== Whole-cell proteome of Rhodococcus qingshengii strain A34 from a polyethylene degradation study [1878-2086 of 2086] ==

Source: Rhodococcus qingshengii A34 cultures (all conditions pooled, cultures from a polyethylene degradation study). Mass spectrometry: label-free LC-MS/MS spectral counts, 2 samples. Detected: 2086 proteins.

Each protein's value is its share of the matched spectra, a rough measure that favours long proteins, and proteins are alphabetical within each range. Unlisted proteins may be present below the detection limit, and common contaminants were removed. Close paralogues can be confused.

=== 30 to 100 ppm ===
1661425.20.peg.1018 (5-keto-2-deoxygluconokinase (EC 2.7.1.92)); 1661425.20.peg.1045 (Adenosine deaminase (EC 3.5.4.4)); 1661425.20.peg.1057 (hypothetical protein); 1661425.20.peg.1066 (Glycerol-3-phosphate dehydrogenase (EC 1.1.5.3)); 1661425.20.peg.1097 (possible protein-tyrosine phosphatase); 1661425.20.peg.1100 (hypothetical protein); 1661425.20.peg.1102 (hypothetical protein); 1661425.20.peg.1106 (hypothetical protein); 1661425.20.peg.1109 (Septum formation protein Maf); 1661425.20.peg.1125 (Uncharacterized AMP-finding protein SCO3041); 1661425.20.peg.1161 (Ribosome small subunit biogenesis RbfA-release protein RsgA); 1661425.20.peg.1165 (Cys-tRNA(Pro) deacylase YbaK); 1661425.20.peg.1182 (putative membrane protein); 1661425.20.peg.1203 (NADH pyrophosphatase (EC 3.6.1.22), decaps 5'-NAD modified RNA); 1661425.20.peg.1208 (ABC1 family protein); 1661425.20.peg.1216 (Transcriptional regulator, GntR family); 1661425.20.peg.1232 (Potassium efflux system KefA protein / Small-conductance mechanosensitive channel); 1661425.20.peg.1345 (Ribonucleotide reduction protein NrdI); 1661425.20.peg.1412 (2-phospho-L-lactate guanylyltransferase (EC 2.7.7.68)); 1661425.20.peg.1434 (Acylphosphate phosphohydrolase (EC 3.6.1.7)); 1661425.20.peg.1441 (Xaa-Pro dipeptidase (EC 3.4.13.9)); 1661425.20.peg.1449 (hypothetical protein); 1661425.20.peg.1451 (dTDP-4-amino-4,6-dideoxygalactose transaminase (EC 2.6.1.59)); 1661425.20.peg.147 (Phosphoribosylanthranilate isomerase (EC 5.3.1.24)); 1661425.20.peg.1525 (hypothetical protein).
1661425.20.peg.1633 (DNA polymerase III delta prime subunit (EC 2.7.7.7)); 1661425.20.peg.1662 (Epoxide hydrolase (EC 3.3.2.9)); 1661425.20.peg.1665 (Membrane-anchored thioredoxin); 1661425.20.peg.1672 (Transcriptional regulator, LysR family); 1661425.20.peg.1713 (Oxidoreductase, short-chain dehydrogenase/reductase family); 1661425.20.peg.1791 (Uncharacterized protein YybG); 1661425.20.peg.1831 (Efflux ABC transporter, permease/ATP-binding protein SCO2464); 1661425.20.peg.1832 (Efflux ABC transporter, permease/ATP-binding protein SCO2463); 1661425.20.peg.1844 (hypothetical protein); 1661425.20.peg.1845 (Arogenate dehydrogenase (EC 1.3.1.43)); 1661425.20.peg.1863 (5'-nucleotidase (EC 3.1.3.5)); 1661425.20.peg.1897 (hypothetical protein); 1661425.20.peg.1901 (hypothetical protein); 1661425.20.peg.1959 (phospholipase/thioesterase); 1661425.20.peg.2032 (Amidase); 1661425.20.peg.2056 (Long-chain-fatty-acid--CoA ligase (EC 6.2.1.3)); 1661425.20.peg.2086 (Dihydrolipoamide acetyltransferase component of pyruvate dehydrogenase complex (EC 2.3.1.12)); 1661425.20.peg.2092 (hypothetical protein); 1661425.20.peg.210 (Transcriptional regulator, MarR family); 1661425.20.peg.2113 (L-O-lysylphosphatidylglycerol synthase (EC 2.3.2.3) / Lysyl-tRNA synthetase (class II) (EC 6.1.1.6), L-O-lysylphosphatidylglycerol synthetase specific); 1661425.20.peg.2127 (hypothetical protein); 1661425.20.peg.2140 (FHA-domain-containing protein); 1661425.20.peg.2146 (Anthranilate synthase, amidotransferase component (EC 4.1.3.27) @ Para-aminobenzoate synthase, amidotransferase component (EC 2.6.1.85)); 1661425.20.peg.2169 (DNA recombination and repair protein RecF); 1661425.20.peg.2241 (Uncharacterized SAM-dependent methyltransferase MSMEG_3430).
1661425.20.peg.2293 (hypothetical protein); 1661425.20.peg.2298 (hypothetical protein); 1661425.20.peg.2334 (Protein lysine acetyltransferase Pat (EC 2.3.1.-)); 1661425.20.peg.2336 (Putative methyltransferase SCO3545); 1661425.20.peg.2360 (TrkA-like protein); 1661425.20.peg.2361 (TrkA-like protein); 1661425.20.peg.2387 (hypothetical protein); 1661425.20.peg.2426 (Adenine phosphoribosyltransferase (EC 2.4.2.7)); 1661425.20.peg.2479 (hypothetical protein); 1661425.20.peg.2485 (Shikimate 5-dehydrogenase I alpha (EC 1.1.1.25)); 1661425.20.peg.2525 (RNase adapter protein RapZ); 1661425.20.peg.2596 (OsmC/Ohr family protein); 1661425.20.peg.264 (hypothetical protein); 1661425.20.peg.2666 (conserved hypothetical protein); 1661425.20.peg.2677 (FIG005666: putative helicase); 1661425.20.peg.273 (Homogentisate 1,2-dioxygenase (EC 1.13.11.5)); 1661425.20.peg.2730 (Integral membrane protein); 1661425.20.peg.2767 (Segregation and condensation protein B); 1661425.20.peg.2769 (ParA-like protein); 1661425.20.peg.2776 (NAD kinase (EC 2.7.1.23)); 1661425.20.peg.2777 (23S rRNA (cytidine(1920)-2'-O)-methyltransferase (EC 2.1.1.226) @ 16S rRNA (cytidine(1409)-2'-O)-methyltransferase (EC 2.1.1.227)); 1661425.20.peg.2786 (hypothetical protein); 1661425.20.peg.2796 (periplasmic binding protein); 1661425.20.peg.2804 (hypothetical protein); 1661425.20.peg.2831 (hypothetical protein).
1661425.20.peg.2943 (FIG01000406: hypothetical protein); 1661425.20.peg.2973 (Two-component transcriptional response regulator, LuxR family); 1661425.20.peg.2980 (Ferric enterobactin-binding periplasmic protein FepB (TC 3.A.1.14.2)); 1661425.20.peg.3000 (ABC transporter, ATP-binding protein (cluster 5, nickel/peptides/opines)); 1661425.20.peg.3034 (Heterodimeric efflux ABC transporter, permease/ATP-binding subunit 2); 1661425.20.peg.3037 (Trehalose-6-phosphate synthase (EC 2.4.1.15)); 1661425.20.peg.3122 (Transcriptional regulator, AcrR family); 1661425.20.peg.3123 (Oxidoreductase, short-chain dehydrogenase/reductase family); 1661425.20.peg.3124 (Acyl-CoA dehydrogenase (EC 1.3.8.1), Mycobacterial subgroup FadE30); 1661425.20.peg.3154 (Transcriptional regulator, AcrR family); 1661425.20.peg.3180 (Flavin-dependent monooxygenase, oxygenase subunit HsaA (EC 1.14.14.12)); 1661425.20.peg.3206 (ABC-type antimicrobial peptide transport system, ATPase component); 1661425.20.peg.3250 (DNA repair protein RadA); 1661425.20.peg.3359 (acetyltransferase); 1661425.20.peg.3374 (Cytosine/purine/uracil/thiamine/allantoin permease family protein); 1661425.20.peg.3449 (Enoyl-CoA hydratase (EC 4.2.1.17)); 1661425.20.peg.3534 (Predicted L-lactate dehydrogenase, hypothetical protein subunit YkgG); 1661425.20.peg.3557 (Beta-ketoadipate enol-lactone hydrolase (EC 3.1.1.24) / 4-carboxymuconolactone decarboxylase (EC 4.1.1.44)); 1661425.20.peg.3564 (Cold shock protein of CSP family); 1661425.20.peg.364 (hypothetical protein); 1661425.20.peg.3650 (COG2050: Uncharacterized protein, possibly involved in aromatic compounds catabolism); 1661425.20.peg.3675 (Transcriptional regulator, GntR family); 1661425.20.peg.3679 (Transcriptional regulator, ArsR family); 1661425.20.peg.3700 (Pca regulon regulatory protein PcaR); 1661425.20.peg.3725 (Oxidoreductase, short-chain dehydrogenase/reductase family).
1661425.20.peg.3774 (hypothetical protein); 1661425.20.peg.3775 (Transcriptional regulator, GntR family); 1661425.20.peg.3825 (1,2-epoxyphenylacetyl-CoA isomerase (EC 5.3.3.18)); 1661425.20.peg.3832 (ABC transporter related); 1661425.20.peg.3836 (Uncharacterized protein Mb0093); 1661425.20.peg.3860 (P-hydroxybenzoate hydroxylase (EC 1.14.13.2)); 1661425.20.peg.3878 (hypothetical protein); 1661425.20.peg.3925 (protein of unknown function DUF35); 1661425.20.peg.3976 (Transcriptional regulator, AcrR family); 1661425.20.peg.4 (Cell division inhibitor SulA); 1661425.20.peg.4041 (hypothetical protein); 1661425.20.peg.4056 (Catalase KatE-intracellular protease (EC 1.11.1.6)); 1661425.20.peg.4086 (Putative oxidoreductase); 1661425.20.peg.414 (Transcriptional regulator, AcrR family); 1661425.20.peg.4184 (MBL-fold metallo-hydrolase superfamily); 1661425.20.peg.4190 (ABC transporter, ATP-binding protein); 1661425.20.peg.421 (Transcriptional regulator, AcrR family); 1661425.20.peg.4246 (FIG00995069: hypothetical protein); 1661425.20.peg.4301 (F420-dependent oxidoreductase); 1661425.20.peg.433 (Transcriptional regulator, Xre family); 1661425.20.peg.4347 (Putative oxidoreductase); 1661425.20.peg.4355 (possible transcriptional regulator, MarR family); 1661425.20.peg.4363 (fructose-bisphosphate aldolase family protein); 1661425.20.peg.4391 (Alpha-methylacyl-CoA racemase (EC 5.1.99.4)); 1661425.20.peg.4393 (Efflux ABC transporter, permease/ATP-binding protein SCO2463).
1661425.20.peg.4444 (Glycine oxidase ThiO (EC 1.4.3.19)); 1661425.20.peg.4449; 1661425.20.peg.4463 (Limit dextrin alpha-1,6-maltotetraose-hydrolase (EC 3.2.1.196)); 1661425.20.peg.447 (Uncharacterized N-acetyltransferase YedL); 1661425.20.peg.4483 (Biotin synthase (EC 2.8.1.6)); 1661425.20.peg.4537; 1661425.20.peg.4638 (Tryptophan-associated membrane protein); 1661425.20.peg.4644 (hypothetical protein); 1661425.20.peg.4648 (Acyl-CoA thioesterase II (EC 3.1.2.-)); 1661425.20.peg.4678 (hypothetical protein); 1661425.20.peg.4681 (Putative esterase); 1661425.20.peg.4749 (2,4-dienoyl-CoA reductase); 1661425.20.peg.480 (hypothetical protein); 1661425.20.peg.4805 (NAD-specific glutamate dehydrogenase (EC 1.4.1.2), large form); 1661425.20.peg.4835 (ABC transporter, substrate-binding protein (cluster 8, B12/iron complex)); 1661425.20.peg.4862 (Carbon monoxide oxidation accessory protein CoxE); 1661425.20.peg.5053 (Alcohol dehydrogenase (EC 1.1.1.1)); 1661425.20.peg.5054 (Transcriptional regulator, MarR family); 1661425.20.peg.5139 (probable glycosyltransferase); 1661425.20.peg.5146 (Transcriptional regulator, AcrR family); 1661425.20.peg.5151 (Hydroxymethylglutaryl-CoA lyase (EC 4.1.3.4)); 1661425.20.peg.5243 (hypothetical protein); 1661425.20.peg.5371 (hypothetical protein); 1661425.20.peg.552 (Efflux ABC transporter, ATP-binding protein); 1661425.20.peg.5520 (Redox-sensing transcriptional regulator QorR).
1661425.20.peg.5540 (Transcriptional regulator, AcrR family); 1661425.20.peg.5556 (5-methyltetrahydropteroyltriglutamate--homocysteine methyltransferase (EC 2.1.1.14)); 1661425.20.peg.5583; 1661425.20.peg.5651 (Ccs1/ResB-related putative cytochrome C-type biogenesis protein); 1661425.20.peg.566 (hypothetical protein); 1661425.20.peg.5699 (Proline iminopeptidase (EC 3.4.11.5)); 1661425.20.peg.5734 (hypothetical protein); 1661425.20.peg.5750 (hypothetical protein); 1661425.20.peg.5832 (Regulator of polyketide synthase expression); 1661425.20.peg.5897 (Enoyl-CoA hydratase/isomerase Rv3774); 1661425.20.peg.5904 (hypothetical protein); 1661425.20.peg.5926 (hypothetical protein); 1661425.20.peg.5934 (UPF0225 protein YchJ); 1661425.20.peg.5968 (Cyclohexanone monooxygenase (EC 1.14.13.22)); 1661425.20.peg.5973 (ABC transporter, substrate-binding protein (cluster 13, osmolytes)); 1661425.20.peg.5996 (FIG00816212: Putative membrane protein); 1661425.20.peg.60 (Excinuclease ABC subunit A paralog of unknown function); 1661425.20.peg.6066 (Probable serine/threonine-protein kinase pknL (EC 2.7.11.1)); 1661425.20.peg.6074 (Lipoprotein LppM); 1661425.20.peg.6101 (hypothetical protein); 1661425.20.peg.6106 (hypothetical protein); 1661425.20.peg.6149 (hypothetical protein); 1661425.20.peg.6151 (hypothetical protein); 1661425.20.peg.6170 (hypothetical protein); 1661425.20.peg.6173 (hypothetical protein).
1661425.20.peg.6194 (hypothetical protein); 1661425.20.peg.6223 (hypothetical protein); 1661425.20.peg.6239 (Transcriptional regulator, AsnC family); 1661425.20.peg.6241 (Propionyl-CoA thioesterase activity); 1661425.20.peg.6287 (possible transcriptional regulator, MarR family); 1661425.20.peg.6301 (Ornithine racemase (EC 5.1.1.12)); 1661425.20.peg.6346 (hypothetical protein); 1661425.20.peg.6360 (Putative oxidoreductase); 1661425.20.peg.640 (FIG00995371: possibly secreted protein); 1661425.20.peg.6447 (hypothetical protein); 1661425.20.peg.646 (4-diphosphocytidyl-2-C-methyl-D-erythritol kinase (EC 2.7.1.148)); 1661425.20.peg.6495 (hypothetical protein); 1661425.20.peg.6504 (hypothetical protein); 1661425.20.peg.6516 (hypothetical protein); 1661425.20.peg.6580 (hypothetical protein); 1661425.20.peg.6664 (hypothetical protein); 1661425.20.peg.6667 (hypothetical protein); 1661425.20.peg.6922 (hypothetical protein); 1661425.20.peg.7045 (hypothetical protein); 1661425.20.peg.7078 (Inner membrane protein YihY, formerly thought to be RNase BN); 1661425.20.peg.7103 (Undecaprenyl-phosphate galactosephosphotransferase (EC 2.7.8.6)); 1661425.20.peg.7109; 1661425.20.peg.7143 (Two component transcriptional regulatory protein DevR); 1661425.20.peg.7156 (Iron-chelator utilization protein); 1661425.20.peg.721 (Cell division protein DivIC (FtsB), stabilizes FtsL against RasP cleavage).
1661425.20.peg.7220 (hypothetical protein); 1661425.20.peg.7361 (Efflux ABC transporter, ATP-binding protein); 1661425.20.peg.773 (hypothetical protein); 1661425.20.peg.814 (Mutator MutT protein (7,8-dihydro-8-oxoguanine-triphosphatase) (EC 3.6.1.-)); 1661425.20.peg.85 (Lipase 1 (EC 3.1.1.3)); 1661425.20.peg.923 (hypothetical protein); 1661425.20.peg.960 (NAD(P)H oxidoreductase YrkL @ Putative NADPH-quinone reductase (modulator of drug activity B) @ Flavodoxin 2); 1661425.20.peg.989 (tRNA (cytidine(34)-2'-O)-methyltransferase (EC 2.1.1.207)); 1661425.20.peg.992 (hypothetical protein).